== Co-culture medium of equine myofibroblasts and mesenchymal stem cells without PGE2 preconditioning (rows 1–300 of 600) ==

Cytokine-induced myofibroblasts from mare endometrium were labelled with heavy lysine. They were grown in a transwell system with endometrial mesenchymal stem cells labelled with heavy arginine, so the two cell types shared medium without touching. In this control arm, the stem cells were not preconditioned with prostaglandin E2, and the shared medium was collected after 48 hours of co-culture.

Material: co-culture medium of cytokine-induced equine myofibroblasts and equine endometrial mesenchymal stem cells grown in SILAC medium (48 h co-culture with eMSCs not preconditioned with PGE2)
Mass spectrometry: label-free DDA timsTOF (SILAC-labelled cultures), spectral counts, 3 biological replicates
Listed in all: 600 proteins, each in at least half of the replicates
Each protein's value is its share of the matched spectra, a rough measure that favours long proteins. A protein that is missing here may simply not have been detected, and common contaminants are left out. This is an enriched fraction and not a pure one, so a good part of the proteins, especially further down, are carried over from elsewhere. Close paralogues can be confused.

Rank,Gene,Protein,Share (%),Found in
1,FN1,Fibronectin,11,3/3
2,COL1A1,Collagen type I alpha 1 chain,2.7,3/3
3,HSPG2,Heparan sulfate proteoglycan 2,2.3,3/3
4,COL1A2,Collagen type I alpha 2 chain,2,3/3
5,COL3A1,Collagen type III alpha 1 chain,2,3/3
6,COL6A3,Collagen type VI alpha 3 chain,1.9,3/3
7,ECM1,Extracellular matrix protein 1,1.6,3/3
8,COL7A1,Collagen type VII alpha 1 chain,1.6,3/3
9,FLNA,Filamin A,1.6,3/3
10,ACTG1,Actin gamma 1,1.6,3/3
11,MYH9,Myosin-9,1.5,3/3
12,FBN1,Fibrillin 1,1.4,3/3
13,MMP1,Interstitial collagenase,1.3,3/3
14,COL6A1,Collagen type VI alpha 1 chain,1.3,3/3
15,TNC,Tenascin C,1.3,3/3
16,MMP2,72 kDa type IV collagenase,1.3,3/3
17,PXDN,Peroxidasin,1.2,3/3
18,VCAN,Versican core protein,1.2,3/3
19,LMNA,Lamin A/C,1.1,3/3
20,COL6A2,Collagen type VI alpha 2 chain,1,3/3
21,CLU,Clusterin,0.92,3/3
22,ACTN4,Actinin alpha 4,0.9,3/3
23,TIMP1,Metalloproteinase inhibitor 1,0.89,3/3
24,SPARC,SPARC,0.84,3/3
25,TGFBI,Transforming growth factor-beta-induced protein ig-h3,0.8,3/3
26,LAMC1,Laminin subunit gamma 1,0.76,3/3
27,DCN,Decorin,0.75,3/3
28,CTSD,Cathepsin D,0.73,3/3
29,SERPINE1,Plasminogen activator inhibitor 1,0.73,3/3
30,VCL,Vinculin,0.7,3/3
31,PDIA3,Protein disulfide-isomerase,0.69,3/3
32,LUM,Lumican,0.69,3/3
33,CFD,Complement factor D,0.62,3/3
34,MMP9,Matrix metalloproteinase-9,0.6,3/3
35,VIM,Vimentin,0.58,3/3
36,COL5A1,Collagen type V alpha 1 chain,0.54,3/3
37,EMILIN1,Elastin microfibril interfacer 1,0.54,3/3
38,ENO1,phosphopyruvate hydratase,0.51,3/3
39,FBLN2,Fibulin 2,0.5,3/3
40,THBS2,Thrombospondin 2,0.5,3/3
41,HTRA1,HtrA serine peptidase 1,0.5,3/3
42,PFN1,Profilin,0.49,3/3
43,SERPINH1,Serpin H1,0.48,3/3
44,TPI1,Triosephosphate isomerase,0.48,3/3
45,THBS1,Thrombospondin 1,0.48,3/3
46,HSPA8,Heat shock cognate 71 kDa protein,0.48,3/3
47,ALDOA,Fructose-bisphosphate aldolase,0.48,3/3
48,BGN,Biglycan,0.48,3/3
49,VCP,Transitional endoplasmic reticulum ATPase,0.46,3/3
50,COL5A2,Collagen type V alpha 2 chain,0.46,3/3
51,DKK3,Dickkopf WNT signaling pathway inhibitor 3,0.45,3/3
52,APP,Amyloid-beta A4 protein,0.44,3/3
53,LOC111771777,Serpin domain-containing protein,0.43,3/3
54,CTSB,Cathepsin B,0.43,3/3
55,MSN,Moesin,0.43,3/3
56,PLEC,Plectin,0.42,3/3
57,P4HB,Protein disulfide-isomerase,0.42,3/3
58,QSOX1,Sulfhydryl oxidase,0.41,3/3
59,FBLN1,Fibulin-1,0.41,3/3
60,HSP90AA1,Heat shock protein HSP 90-alpha,0.4,3/3
61,HSPA5,78 kDa glucose-regulated protein,0.39,3/3
62,CXCL6,C-X-C motif chemokine 6,0.38,3/3
63,KCTD12,Potassium channel tetramerization domain containing 12,0.37,3/3
64,PCOLCE,Procollagen C-endopeptidase enhancer,0.37,3/3
65,COL12A1,Collagen type XII alpha 1 chain,0.36,3/3
66,MXRA5,Matrix remodeling associated 5,0.35,3/3
67,FLNB,Filamin B,0.35,3/3
68,IGFBP7,Insulin like growth factor binding protein 7,0.33,3/3
69,PGAM1,Phosphoglycerate mutase,0.33,3/3
70,GAPDH,Glyceraldehyde-3-phosphate dehydrogenase,0.32,3/3
71,PLAU,Urokinase-type plasminogen activator,0.31,3/3
72,TAGLN,Transgelin,0.3,3/3
73,FLNC,Filamin C,0.3,3/3
74,PTK7,Protein tyrosine kinase 7 (inactive),0.3,3/3
75,LTBP2,Latent transforming growth factor beta binding protein 2,0.29,3/3
76,LRP1,LDL receptor related protein 1,0.29,3/3
77,RNASE4,Ribonuclease 4,0.29,3/3
78,LOC100072592,Purine nucleoside phosphorylase,0.28,3/3
79,PEBP1,Phosphatidylethanolamine-binding protein 1,0.28,3/3
80,PAPPA,Pappalysin 1,0.27,3/3
81,ANXA2,Annexin,0.27,3/3
82,TIMP2,Metalloproteinase inhibitor 2,0.27,3/3
83,PLOD3,procollagen-lysine 5-dioxygenase,0.27,3/3
84,LGALS1,Galectin,0.26,3/3
85,WARS1,"Tryptophan--tRNA ligase, cytoplasmic",0.26,3/3
86,LAMB1,Laminin subunit beta 1,0.26,3/3
87,TUBB,Tubulin beta chain,0.26,3/3
88,FSTL1,Follistatin-related protein 1,0.25,3/3
89,SERPINB6,Serpin B6,0.25,3/3
90,GSN,Gelsolin,0.25,3/3
91,HSP90AB1,Heat shock protein HSP 90-beta,0.25,3/3
92,ACTB,Actin beta,0.25,3/3
93,A0A9L0SBR8,Tubulin alpha chain,0.25,3/3
94,A0A9L0RSJ9,Histone H4,0.24,3/3
95,LDHA,L-lactate dehydrogenase,0.24,3/3
96,CTSV,Cathepsin V,0.24,3/3
97,PPIA,Peptidyl-prolyl cis-trans isomerase,0.24,3/3
98,ADAMTS5,ADAM metallopeptidase with thrombospondin type 1 motif 5,0.24,3/3
99,DPYSL3,Dihydropyrimidinase like 3,0.23,3/3
100,SERPINF1,Serpin family F member 1,0.22,3/3
101,H2BC8,Histone H2B,0.21,3/3
102,MMP14,Matrix metalloproteinase-14,0.21,3/3
103,TCN2,Transcobalamin-2,0.21,3/3
104,PLOD1,"Procollagen-lysine,2-oxoglutarate 5-dioxygenase 1",0.21,3/3
105,EEF2,Elongation factor 2,0.21,3/3
106,PPIB,Peptidyl-prolyl cis-trans isomerase B,0.2,3/3
107,ANXA1,Annexin A1,0.2,3/3
108,INHCA,Serotransferrin,0.2,3/3
109,HNRNPA2B1,Heterogeneous nuclear ribonucleoproteins A2/B1,0.2,3/3
110,GDI1,Rab GDP dissociation inhibitor,0.2,3/3
111,ARHGDIA,Rho GDP-dissociation inhibitor 1,0.2,3/3
112,INHBA,Inhibin beta A chain,0.19,3/3
113,NUP210L,Nucleoporin 210 like,0.19,3/3
114,GRN,Granulin,0.19,3/3
115,CSPG4,Chondroitin sulfate proteoglycan 4,0.19,3/3
116,CAPG,"Capping actin protein, gelsolin like",0.19,3/3
117,CSRP1,Cysteine and glycine-rich protein 1,0.18,3/3
118,H2AC5,Histone H2A,0.18,3/3
119,COL4A1,Collagen type IV alpha 1 chain,0.18,3/3
120,IGFBP6,Insulin like growth factor binding protein 6,0.18,3/3
121,TPM4,Tropomyosin 4,0.18,3/3
122,TLN1,Talin 1,0.18,3/3
123,ANXA5,Annexin,0.17,3/3
124,OLFML3,Olfactomedin like 3,0.17,3/3
125,TAGLN2,Transgelin,0.17,3/3
126,COL18A1,Collagen type XVIII alpha 1 chain,0.16,3/3
127,NID2,Nidogen 2,0.16,3/3
128,EEF1A1,Elongation factor 1-alpha 1,0.16,3/3
129,LAMA5,Laminin subunit alpha 5,0.16,3/3
130,A0A9L0SLD8,NmrA-like family domain-containing protein 1,0.16,3/3
131,LOXL1,protein-lysine 6-oxidase,0.16,3/3
132,LOC100059533,Glutathione S-transferase,0.15,3/3
133,NID1,Nidogen 1,0.15,3/3
134,NPM1,Nucleophosmin,0.15,3/3
135,EEF1G,Elongation factor 1-gamma,0.15,3/3
136,WDR1,WD repeat domain 1,0.15,3/3
137,PRDX1,Peroxiredoxin-1,0.15,3/3
138,PLS3,Plastin-3,0.15,3/3
139,CALU,Calumenin,0.14,3/3
140,PKM,Pyruvate kinase,0.14,3/3
141,GPI,Glucose-6-phosphate isomerase,0.14,3/3
142,NPC2,NPC intracellular cholesterol transporter 2,0.14,3/3
143,GDI2,Rab GDP dissociation inhibitor,0.14,3/3
144,ADAMTS7,ADAM metallopeptidase with thrombospondin type 1 motif 7,0.14,3/3
145,CXCL8,C-X-C motif chemokine,0.14,3/3
146,CFL1,Cofilin 1,0.13,3/3
147,PSAP,Prosaposin,0.13,3/3
148,LTBP1,Latent transforming growth factor beta binding protein 1,0.13,3/3
149,PSMA7,Proteasome subunit alpha type,0.13,3/3
150,MAN2B1,Alpha-mannosidase,0.13,2/3
151,PGK1,Phosphoglycerate kinase 1,0.13,3/3
152,HNRNPA1,Heteroous nuclear ribonucleoprotein A1,0.13,3/3
153,CCL2,C-C motif chemokine 2,0.13,3/3
154,H1-5,"H1.5 linker histone, cluster member",0.13,3/3
155,H1-4,"H1.4 linker histone, cluster member",0.13,3/3
156,TXN,Thioredoxin,0.13,3/3
157,MRC2,Mannose receptor C type 2,0.13,3/3
158,HSPA1A,Heat shock 70kDa protein 1A,0.13,3/3
159,HSP90B1,Heat shock protein 90 beta family member 1,0.12,3/3
160,COL4A2,Collagen type IV alpha 2 chain,0.12,3/3
161,LOC100071714,C-C motif chemokine,0.12,3/3
162,LAMA2,Laminin subunit alpha 2,0.12,2/3
163,NME2,Nucleoside diphosphate kinase,0.12,3/3
164,C3,Complement C3,0.12,3/3
165,PCSK5,Proprotein convertase subtilisin/kexin type 5,0.12,3/3
166,IGFBP3,Insulin-like growth factor-binding protein 3,0.11,3/3
167,PDIA6,Protein disulfide-isomerase A6,0.11,3/3
168,TXNRD1,"Thioredoxin reductase 1, cytoplasmic",0.1,2/3
169,SPON2,Spondin 2,0.1,3/3
170,TXNDC5,protein disulfide-isomerase,0.1,3/3
171,MYL6,Myosin light chain 6,0.1,3/3
172,COL15A1,Collagen type XV alpha 1 chain,0.1,3/3
173,MDH1,Malate dehydrogenase,0.1,3/3
174,LGALS3BP,Galectin-3-binding protein,0.1,3/3
175,YWHAG,Tyrosine 3-monooxygenase/tryptophan 5-monooxygenase activation protein gamma,0.1,3/3
176,S100A11,Protein S100,0.1,3/3
177,LOC111775633,Cathepsin H,0.099,3/3
178,ANGPTL4,Angiopoietin like 4,0.099,3/3
179,A2M,Alpha-2-macroglobulin,0.094,3/3
180,TINAGL1,Tubulointerstitial nephritis antigen like 1,0.093,3/3
181,SEC23A,Protein transport protein SEC23,0.093,3/3
182,DES,Desmin,0.091,2/3
183,PLOD2,procollagen-lysine 5-dioxygenase,0.091,3/3
184,SERPING1,Serpin family G member 1,0.09,2/3
185,IL11,Interleukin 11,0.089,3/3
186,VASN,Vasorin,0.088,3/3
187,SERPINB2,Serpin family B member 2,0.088,2/3
188,PSMA6,Proteasome subunit alpha type,0.088,2/3
189,A0A9L0TU46,Retinoic acid receptor responder protein 2,0.087,3/3
190,SERPINC1,Antithrombin-III,0.086,3/3
191,MFAP2,Microfibril associated protein 2,0.086,3/3
192,ACTN1,Actinin alpha 1,0.084,3/3
193,PRDX6,Peroxiredoxin-6,0.083,3/3
194,TALDO1,Transaldolase,0.082,3/3
195,GNS,N-acetylglucosamine-6-sulfatase,0.081,3/3
196,LGMN,Legumain,0.081,2/3
197,ACTG2,"Actin gamma 2, smooth muscle",0.08,3/3
198,CLTC,Clathrin heavy chain,0.078,3/3
199,MFGE8,Milk fat globule EGF and factor V/VIII domain containing,0.078,3/3
200,EFEMP1,EGF containing fibulin extracellular matrix protein 1,0.077,3/3
201,FTL,Ferritin light chain,0.077,3/3
202,JUP,Junction plakoglobin,0.077,3/3
203,IGFBP2,Insulin-like growth factor-binding protein 2,0.077,3/3
204,GPC1,Glypican-1,0.074,3/3
205,CRLF1,Cytokine receptor like factor 1,0.073,3/3
206,TPP1,Tripeptidyl-peptidase 1,0.073,3/3
207,H3C12,Histone H3,0.072,3/3
208,ITIH2,Inter-alpha-trypsin inhibitor heavy chain 2,0.072,3/3
209,CAP1,Adenylyl cyclase-associated protein,0.071,3/3
210,F7D281,IF rod domain-containing protein,0.071,3/3
211,NUCB1,Nucleobindin-1,0.07,3/3
212,CCN2,CCN family member 2,0.07,3/3
213,HNRNPD,Heterogeneous nuclear ribonucleoprotein D,0.07,3/3
214,C1QTNF3,C1q and TNF related 3,0.069,3/3
215,CST3,Cystatin C,0.069,3/3
216,DPYSL2,Dihydropyrimidinase-related protein 2,0.068,3/3
217,BMP1,Metalloendopeptidase,0.067,2/3
218,IGFBP5,Insulin-like growth factor-binding protein 5,0.067,3/3
219,PGM2,Phosphoglucomutase 2,0.066,3/3
220,TMSB10,Thymosin beta-10,0.065,2/3
221,LAMP2,Lysosomal associated membrane protein 2,0.065,3/3
222,F6VIG9,S-adenosyl-L-homocysteine hydrolase NAD binding domain-containing protein,0.064,3/3
223,GANAB,Glucosidase II alpha subunit,0.064,2/3
224,LDHB,L-lactate dehydrogenase,0.064,3/3
225,PRCP,Prolylcarboxypeptidase,0.064,3/3
226,PGD,"6-phosphogluconate dehydrogenase, decarboxylating",0.064,2/3
227,MIP-2BETA,C-X-C motif chemokine,0.064,3/3
228,CRIP2,Cysteine-rich protein 2,0.063,3/3
229,CAT,Catalase,0.063,3/3
230,NCL,Nucleolin,0.063,3/3
231,MAP4,Microtubule-associated protein,0.062,3/3
232,YWHAZ,Tyrosine 3-monooxygenase/tryptophan 5-monooxygenase activation protein zeta,0.062,3/3
233,CHRDL1,Chordin like 1,0.062,3/3
234,SDCBP,Syndecan binding protein,0.061,3/3
235,FOLR1,Folate receptor-like domain-containing protein,0.06,2/3
236,LOC100051754,Prothymosin alpha,0.06,3/3
237,PDIA4,Protein disulfide-isomerase A4,0.059,3/3
238,CTHRC1,Collagen triple helix repeat containing 1,0.059,3/3
239,MEAK7,ADF-H domain-containing protein,0.059,2/3
240,ACTA1,"Actin alpha 1, skeletal muscle",0.058,3/3
241,GC,Vitamin D-binding protein,0.058,3/3
242,HSPD1,"60 kDa heat shock protein, mitochondrial",0.058,3/3
243,TKT,transketolase,0.057,3/3
244,ALDOC,Fructose-bisphosphate aldolase,0.057,3/3
245,FTH1,Ferritin heavy chain,0.057,3/3
246,SDF4,45 kDa calcium-binding protein,0.057,2/3
247,COL16A1,Collagen type XVI alpha 1 chain,0.057,2/3
248,MXRA8,Matrix remodeling-associated protein 8,0.056,3/3
249,HEXA,Beta-hexosaminidase,0.055,2/3
250,HNRNPK,Heterogeneous nuclear ribonucleoprotein K,0.055,3/3
251,AKR1B1,Aldo-keto reductase family 1 member B,0.055,3/3
252,CAPZA1,F-actin-capping protein subunit alpha,0.054,3/3
253,NAGA,Alpha-galactosidase,0.054,3/3
254,FSCN1,Fascin,0.054,3/3
255,IDH1,isocitrate dehydrogenase (NADP(+)),0.053,2/3
256,SPTBN1,Spectrin beta chain,0.052,3/3
257,SERPINB9,Serpin family B member 9,0.052,3/3
258,NASP,Aldo-keto reductase family 1 member A1,0.051,3/3
259,HDGF,Heparin binding growth factor,0.051,3/3
260,CALD1,Caldesmon 1,0.051,3/3
261,CAPZB,F-actin-capping protein subunit beta,0.05,2/3
262,CPE,Carboxypeptidase E,0.05,3/3
263,NPEPPS,Aminopeptidase,0.05,2/3
264,S100A4,Protein S100,0.05,3/3
265,PCBP1,Poly(rC) binding protein 1,0.049,3/3
266,CTSS,Cathepsin S,0.048,3/3
267,DDX39B,RNA helicase,0.048,3/3
268,EDIL3,EGF like repeats and discoidin domains 3,0.048,3/3
269,PLTP,Phospholipid transfer protein,0.048,3/3
270,ANXA11,Annexin,0.048,2/3
271,FSTL3,Follistatin like 3,0.047,3/3
272,EFEMP2,EGF containing fibulin extracellular matrix protein 2,0.047,3/3
273,IMPA1,Inositol-1-monophosphatase,0.047,2/3
274,PSMB6,Proteasome subunit beta,0.047,3/3
275,HNRNPC,RRM domain-containing protein,0.046,3/3
276,YWHAE,Tyrosine 3-monooxygenase/tryptophan 5-monooxygenase activation protein epsilon,0.046,3/3
277,SNRPD3,Small nuclear ribonucleoprotein Sm D3,0.046,3/3
278,SOD3,Superoxide dismutase,0.045,3/3
279,KNG1,Kininogen 1,0.045,3/3
280,CCT2,T-complex protein 1 subunit beta,0.045,3/3
281,CCT3,T-complex protein 1 subunit gamma,0.045,2/3
282,CLSTN1,Calsyntenin 1,0.045,2/3
283,ATIC,Bifunctional purine biosynthesis protein ATIC,0.045,2/3
284,SYNCRIP,Synaptotagmin binding cytoplasmic RNA interacting protein,0.044,3/3
285,CALR,Calreticulin,0.044,3/3
286,AFP,Alpha-fetoprotein,0.044,3/3
287,DPT,Dermatopontin,0.044,3/3
288,VEGFA,Vascular endothelial growth factor A,0.044,3/3
289,TUBA4A,Tubulin alpha chain,0.044,3/3
290,PSMA3,Proteasome subunit alpha type,0.044,3/3
291,TFPI2,Tissue factor pathway inhibitor,0.043,3/3
292,CNBP,CCHC-type zinc finger nucleic acid binding protein,0.042,3/3
293,GARS1,Glycine--tRNA ligase,0.042,3/3
294,CTSA,Carboxypeptidase,0.042,3/3
295,HSPB1,Heat shock protein beta-1,0.042,3/3
296,H1-2,"H1.2 linker histone, cluster member",0.042,3/3
297,NRP2,Neuropilin,0.042,3/3
298,ARCN1,Coatomer subunit delta,0.042,2/3
299,ACTR3,Actin related protein 3,0.042,3/3
300,HMGB1,High mobility group protein B1,0.041,2/3

Because the medium is shared, the list mixes secretions from both cell types. Fibronectin, collagens of types I, III, VI and VII, perlecan and fibrillin dominate. The collagenases MMP1 and MMP2, gelatinase MMP9 and the inhibitor TIMP1 rank among the more abundant proteins. The stem-cell isolates were pooled, so the replicates are repeats from pooled cells, not from separate mares.